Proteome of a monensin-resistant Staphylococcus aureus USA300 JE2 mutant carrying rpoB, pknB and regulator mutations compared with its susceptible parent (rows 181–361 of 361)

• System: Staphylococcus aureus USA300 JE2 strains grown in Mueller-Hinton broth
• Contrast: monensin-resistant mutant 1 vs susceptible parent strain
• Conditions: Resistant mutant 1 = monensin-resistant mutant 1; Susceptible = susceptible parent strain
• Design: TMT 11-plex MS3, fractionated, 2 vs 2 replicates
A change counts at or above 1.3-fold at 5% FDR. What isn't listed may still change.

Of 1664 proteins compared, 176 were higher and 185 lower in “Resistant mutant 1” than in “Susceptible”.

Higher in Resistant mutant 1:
gene,name,factor,replicates agreeing,q
SAOUHSC_02921,Alpha-acetolactate decarboxylase,1.5-fold,2/2,0.001
SAOUHSC_00604,FMN-dependent NADPH-azoreductase,1.5-fold,2/2,0.002
parE,DNA topoisomerase 4 subunit B,1.5-fold,2/2,0.001
SAOUHSC_00344,Mechanosensitive ion channel family protein,1.5-fold,2/2,0.001
SAOUHSC_02276,MutS domain V protein,1.5-fold,2/2,0.002
SAOUHSC_00251,ABC-2 type transporter transmembrane domain-containing protein,1.5-fold,2/2,0.002
SAOUHSC_00179,GFO_IDH_MocA domain-containing protein,1.5-fold,2/2,0.03
SAOUHSC_01922,Uncharacterized protein,1.5-fold,2/2,0.006
SAOUHSC_01110,Fibrinogen-binding protein,1.5-fold,2/2,0.01
SAOUHSC_01825,Aminotran_5 domain-containing protein,1.5-fold,2/2,0.005
SAOUHSC_02425,UPF0457 protein SAOUHSC_02425,1.5-fold,2/2,0.04
pdp,Pyrimidine-nucleoside phosphorylase,1.5-fold,2/2,0.004
glyA,Serine hydroxymethyltransferase,1.5-fold,2/2,0.001
rocD,Ornithine aminotransferase,1.5-fold,2/2,0.001
SAOUHSC_01710,"Acetyl-CoA carboxylase, biotin carboxyl carrier protein, putative",1.5-fold,2/2,0.002
SAOUHSC_01180,Lipoprotein,1.5-fold,2/2,0.005
SAOUHSC_00535,Uncharacterized epimerase/dehydratase SAOUHSC_00535,1.4-fold,2/2,0.003
cinA,Putative competence-damage inducible protein,1.4-fold,2/2,0.001
SAOUHSC_01347,Aconitate hydratase,1.4-fold,2/2,0.002
sarT,HTH-type transcriptional regulator SarT,1.4-fold,2/2,0.007
uppP,Undecaprenyl-diphosphatase,1.4-fold,2/2,0.003
SAOUHSC_00244,Uncharacterized protein,1.4-fold,2/2,0.003
odhB,Dihydrolipoyllysine-residue succinyltransferase component of 2-oxoglutarate dehydrogenase complex,1.4-fold,2/2,0.005
SAOUHSC_00250,ABC-2 type transporter transmembrane domain-containing protein,1.4-fold,2/2,0.003
ptsG,PTS system glucose-specific EIICBA component,1.4-fold,2/2,0.003
SAOUHSC_01711,AHS2 domain-containing protein,1.4-fold,2/2,0.007
SAOUHSC_00422,"Trans-sulfuration enzyme family protein, putative",1.4-fold,2/2,0.003
SAOUHSC_02831,HAD family hydrolase,1.4-fold,2/2,0.02
recU,Holliday junction resolvase RecU,1.4-fold,2/2,0.003
potA,Spermidine/putrescine import ATP-binding protein PotA,1.4-fold,2/2,0.007
SAOUHSC_02335,YwpF protein,1.4-fold,2/2,0.002
gpmA,"2,3-bisphosphoglycerate-dependent phosphoglycerate mutase",1.4-fold,2/2,0.003
trmD,tRNA (guanine-N(1)-)-methyltransferase,1.4-fold,2/2,0.002
SAOUHSC_00162,Type I restriction enzyme R Protein,1.4-fold,2/2,0.002
SAOUHSC_01459,DUF4889 domain-containing protein,1.4-fold,2/2,0.007
SAOUHSC_01918,Excalibur domain-containing protein,1.4-fold,2/2,0.02
SAOUHSC_03041,Uncharacterized protein,1.4-fold,2/2,0.003
queG,Epoxyqueuosine reductase,1.4-fold,2/2,0.002
SAOUHSC_00142,Formate dehydrogenase,1.4-fold,2/2,0.002
SAOUHSC_00973,Uncharacterized protein,1.4-fold,2/2,0.01
sodM,Superoxide dismutase [Mn/Fe] 2,1.4-fold,2/2,0.02
SAOUHSC_00895,Glutamate dehydrogenase,1.4-fold,2/2,0.002
SAOUHSC_00406,Cytosolic protein,1.4-fold,2/2,0.004
rimM,Ribosome maturation factor RimM,1.4-fold,2/2,0.03
SAOUHSC_00979,N-acetyltransferase domain-containing protein,1.4-fold,2/2,0.002
SAOUHSC_01979,HTH cro/C1-type domain-containing protein,1.4-fold,2/2,0.004
SAOUHSC_02737,"Epimerase/dehydratase, putative",1.4-fold,2/2,0.002
SAOUHSC_00408,Uncharacterized protein,1.4-fold,2/2,0.007
SAOUHSC_00049,AAA_12 domain-containing protein,1.4-fold,2/2,0.003
pyrF,Orotidine 5'-phosphate decarboxylase,1.4-fold,2/2,0.004
SAOUHSC_02809,"Gluconate operon transcriptional repressor, putative",1.4-fold,2/2,0.01
SAOUHSC_02620,DUF805 domain-containing protein,1.4-fold,2/2,0.01
SAOUHSC_01049,"Spermidine/putrescine ABC transporter, spermidine/putrescine-binding protein, putative",1.4-fold,2/2,0.02
glmU,Bifunctional protein GlmU,1.3-fold,2/2,0.003
SAOUHSC_01460,THUMP domain-containing protein,1.3-fold,2/2,0.003
SAOUHSC_02860,"HMG-CoA synthase, putative",1.3-fold,2/2,0.003
SAOUHSC_00180,Gfo/Idh/MocA family oxidoreductase,1.3-fold,2/2,0.02
fbp,"Fructose-1,6-bisphosphatase class 3",1.3-fold,2/2,0.003
SAOUHSC_00808,DUF5067 domain-containing protein,1.3-fold,2/2,0.007
SAOUHSC_02464,Lysostaphin,1.3-fold,2/2,0.007
ssaA2,Staphylococcal secretory antigen ssaA2,1.3-fold,2/2,0.03
SAOUHSC_00748,ABC transporter domain-containing protein,1.3-fold,2/2,0.003
traP,Signal transduction protein TRAP,1.3-fold,2/2,0.003
SAOUHSC_01709,"Acetyl-CoA carboxylase, biotin carboxylase, putative",1.3-fold,2/2,0.008
icaR,Biofilm operon icaADBC HTH-type negative transcriptional regulator IcaR,1.3-fold,2/2,0.003
SAOUHSC_01913,Nudix hydrolase domain-containing protein,1.3-fold,2/2,0.003
SAOUHSC_00191,Staphylococcal complement inhibitor,1.3-fold,2/2,0.02
SAOUHSC_00336,Probable acetyl-CoA acyltransferase,1.3-fold,2/2,0.003
SAOUHSC_00577,Mevalonate kinase,1.3-fold,2/2,0.003
SAOUHSC_01584,Uncharacterized protein,1.3-fold,2/2,0.006
SAOUHSC_00144,Acyl-CoA synthetase,1.3-fold,2/2,0.006
SAOUHSC_02590,AA_permease domain-containing protein,1.3-fold,2/2,0.003
SAOUHSC_02682,uroporphyrinogen-III C-methyltransferase,1.3-fold,2/2,0.005
cgoX,Coproporphyrinogen III oxidase,1.3-fold,2/2,0.003
SAOUHSC_01077,DUF177 domain-containing protein,1.3-fold,2/2,0.007
SAOUHSC_00874,Disulfide oxidoreductase,1.3-fold,2/2,0.003
SAOUHSC_00523,MTS domain-containing protein,1.3-fold,2/2,0.003
SAOUHSC_02596,Uncharacterized protein,1.3-fold,2/2,0.004
ribBA,Riboflavin biosynthesis protein RibBA,1.3-fold,2/2,0.005
SAOUHSC_01583,Conserved hypothetical phage protein,1.3-fold,2/2,0.003
hptR,Transcriptional regulatory protein HptR,1.3-fold,2/2,0.004
SAOUHSC_02143,Uncharacterized protein SAOUHSC_02143,1.3-fold,2/2,0.004
SAOUHSC_02723,"Glycerate kinase, putative",1.3-fold,2/2,0.004
nreC,Oxygen regulatory protein NreC,1.3-fold,2/2,0.004
SAOUHSC_01602,"Transcriptional regulator, putative",1.3-fold,2/2,0.05
SAOUHSC_02820,ABC transporter domain-containing protein,1.3-fold,2/2,0.05

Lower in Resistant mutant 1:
gene name,protein name,factor,replicates agreeing,q
guaA,GMP synthase [glutamine-hydrolyzing],1.5-fold,2/2,0.001
SAOUHSC_01399,Uncharacterized hydrolase SAOUHSC_01399,1.5-fold,2/2,0.002
SAOUHSC_02866,SSD domain-containing protein,1.5-fold,2/2,0.005
SAOUHSC_00617,Uncharacterized protein,1.5-fold,2/2,0.001
SAOUHSC_00774,HD domain-containing protein,1.5-fold,2/2,0.001
lacG,6-phospho-beta-galactosidase,1.5-fold,2/2,0.01
SAOUHSC_00127,"Cap5N protein/UDP-glucose 4-epimerase, putative",1.5-fold,2/2,0.001
nrdI,Protein NrdI,1.5-fold,2/2,0.001
spoVG,Putative septation protein SpoVG,1.5-fold,2/2,0.002
SAOUHSC_00881,4HBT domain-containing protein,1.5-fold,2/2,0.002
SAOUHSC_02138,Pectate_lyase_3 domain-containing protein,1.5-fold,2/2,0.003
SAOUHSC_02876,Aminotransferase,1.5-fold,2/2,0.003
SAOUHSC_02097,YihY/virulence factor BrkB family protein,1.5-fold,2/2,0.01
SAOUHSC_01254,HTH gntR-type domain-containing protein,1.5-fold,2/2,0.001
SAOUHSC_02658,"Membrane protein, putative",1.5-fold,2/2,0.003
spx,Global transcriptional regulator Spx,1.5-fold,2/2,0.004
SAOUHSC_00742,Ribonucleoside-diphosphate reductase,1.5-fold,2/2,0.001
azoR,FMN-dependent NADH:quinone oxidoreductase,1.5-fold,2/2,0.001
SAOUHSC_01153,Pyridoxal phosphate homeostasis protein,1.5-fold,2/2,0.001
SAOUHSC_00114,"Capsular polysaccharide biosynthesis protein, putative",1.5-fold,2/2,0.005
SAOUHSC_02241,Uncharacterized leukocidin-like protein 1,1.5-fold,2/2,0.004
SAOUHSC_00743,Ribonucleoside-diphosphate reductase,1.4-fold,2/2,0.002
SAOUHSC_00452,Protein from nitrogen regulatory protein P-II (GLNB) family,1.4-fold,2/2,0.002
SAOUHSC_02933,Betaine aldehyde dehydrogenase,1.4-fold,2/2,0.006
SAOUHSC_02995,Flavin_Reduct domain-containing protein,1.4-fold,2/2,0.003
SAOUHSC_02374,Peptidase M20 domain-containing protein 2,1.4-fold,2/2,0.004
SAOUHSC_02373,L-aspartate--L-methionine ligase,1.4-fold,2/2,0.005
SAOUHSC_01742,(p)ppGpp synthase,1.4-fold,2/2,0.002
SAOUHSC_00819,Cold shock protein CspA,1.4-fold,2/2,0.01
srrB,Sensor protein SrrB,1.4-fold,2/2,0.002
trpD,Anthranilate phosphoribosyltransferase,1.4-fold,2/2,0.007
betA,Oxygen-dependent choline dehydrogenase,1.4-fold,2/2,0.02
SAOUHSC_02936,Lactamase_B domain-containing protein,1.4-fold,2/2,0.005
SAOUHSC_02525,Efflux RND transporter permease subunit,1.4-fold,2/2,0.003
SAOUHSC_02665,Putative_PNPOx domain-containing protein,1.4-fold,2/2,0.003
SAOUHSC_02742,"Amino acid transporter, putative",1.4-fold,2/2,0.03
SAOUHSC_00638,HTH dtxR-type domain-containing protein,1.4-fold,2/2,0.002
SAOUHSC_01854,Maebl,1.4-fold,2/2,0.007
SAOUHSC_00356,PepSY domain-containing protein,1.4-fold,2/2,0.004
ureG,Urease accessory protein UreG,1.4-fold,2/2,0.01
SAOUHSC_00997,Uncharacterized protein SAOUHSC_00997,1.4-fold,2/2,0.002
ureF,Urease accessory protein UreF,1.4-fold,2/2,0.02
SAOUHSC_00160,MurR/RpiR family transcriptional regulator,1.4-fold,2/2,0.04
tyrA,Prephenate dehydrogenase,1.4-fold,2/2,0.004
SAOUHSC_00792,Epimerase family protein SAOUHSC_00792,1.4-fold,2/2,0.002
copA,Copper-exporting P-type ATPase,1.4-fold,2/2,0.004
pth,Peptidyl-tRNA hydrolase,1.4-fold,2/2,0.002
clfB,Clumping factor B,1.4-fold,2/2,0.003
SAOUHSC_01253,FtsK domain-containing protein,1.4-fold,2/2,0.002
secA2,Protein translocase subunit SecA 2,1.4-fold,2/2,0.05
SAOUHSC_02461,"Transcriptional regulator, merR family, putative",1.4-fold,2/2,0.002
SAOUHSC_02783,Uncharacterized protein SAOUHSC_02783,1.4-fold,2/2,0.005
nikD,Nickel import system ATP-binding protein NikD,1.4-fold,2/2,0.005
SAOUHSC_00285,Putative hemin transport system permease protein HrtB,1.4-fold,2/2,0.009
SAOUHSC_03019,"ABC transporter, ATP-binding protein, putative",1.4-fold,2/2,0.03
SAOUHSC_00531,M20_dimer domain-containing protein,1.4-fold,2/2,0.003
SAOUHSC_02450,PTS system lactose-specific EIICB component,1.4-fold,2/2,0.007
SAOUHSC_00057,M20_dimer domain-containing protein,1.4-fold,2/2,0.01
SAOUHSC_02830,D-lactate dehydrogenase,1.4-fold,2/2,0.003
SAOUHSC_02151,Phenol-soluble modulin export ABC transporter permease subunit PmtD,1.4-fold,2/2,0.003
SAOUHSC_01869,YtxH domain-containing protein,1.4-fold,2/2,0.006
isaA,Probable transglycosylase IsaA,1.4-fold,2/2,0.003
SAOUHSC_00736,Putative lipid kinase SAOUHSC_00736,1.4-fold,2/2,0.005
SAOUHSC_02152,"ABC transporter, ATP-binding protein, putative",1.3-fold,2/2,0.004
SAOUHSC_00927,"Oligopeptide ABC transporter, substrate-binding protein, putative",1.3-fold,2/2,0.008
SAOUHSC_00287,"ABC transporter, ATP-binding protein, putative",1.3-fold,2/2,0.02
pstS,Phosphate-binding protein PstS,1.3-fold,2/2,0.02
mfd,Transcription-repair-coupling factor,1.3-fold,2/2,0.003
SAOUHSC_02460,Aldo_ket_red domain-containing protein,1.3-fold,2/2,0.004
SAOUHSC_00922,DUF3899 domain-containing protein,1.3-fold,2/2,0.01
SAOUHSC_01490,"DNA-binding protein HU, putative",1.3-fold,2/2,0.003
aroC,Chorismate synthase,1.3-fold,2/2,0.003
hchA,Protein/nucleic acid deglycase HchA,1.3-fold,2/2,0.003
SAOUHSC_00925,ABC transporter domain-containing protein,1.3-fold,2/2,0.01
SAOUHSC_00357,HTH cro/C1-type domain-containing protein,1.3-fold,2/2,0.003
SAOUHSC_00926,"Oligopeptide ABC transporter, ATP-binding protein, putative",1.3-fold,2/2,0.006
katA,Catalase,1.3-fold,2/2,0.004
SAOUHSC_02145,Uncharacterized protein,1.3-fold,2/2,0.02
SAOUHSC_00647,ABC transporter ATP-binding protein,1.3-fold,2/2,0.003
SAOUHSC_02875,D-lactate dehydrogenase,1.3-fold,2/2,0.003
SAOUHSC_02733,"Membrane protein, putative",1.3-fold,2/2,0.003
pstB,Phosphate import ATP-binding protein PstB,1.3-fold,2/2,0.02
SAOUHSC_02662,PTS system sucrose-specific IIBC component,1.3-fold,2/2,0.004
crtM,"4,4'-diapophytoene synthase",1.3-fold,2/2,0.006
SAOUHSC_02387,NAD(P)-bd_dom domain-containing protein,1.3-fold,2/2,0.01
SAOUHSC_01260,CDP-diacylglycerol--glycerol-3-phosphate 3-phosphatidyltransferase,1.3-fold,2/2,0.005
SAOUHSC_01155,YggT family protein,1.3-fold,2/2,0.005
ureC,Urease subunit alpha,1.3-fold,2/2,0.03
nikB,Nickel import system permease protein NikB,1.3-fold,2/2,0.01
trpS,Tryptophan--tRNA ligase,1.3-fold,2/2,0.003
SAOUHSC_01919,DUF4352 domain-containing protein,1.3-fold,2/2,0.03
SAOUHSC_00118,"Capsular polysaccharide biosynthesis protein Cap5E, putative",1.3-fold,2/2,0.01
SAOUHSC_02257,Membrane anchored protein,1.3-fold,2/2,0.03
SAOUHSC_00480,Nucleotide pyrophosphohydrolase,1.3-fold,2/2,0.004
addB,ATP-dependent helicase/deoxyribonuclease subunit B,1.3-fold,2/2,0.004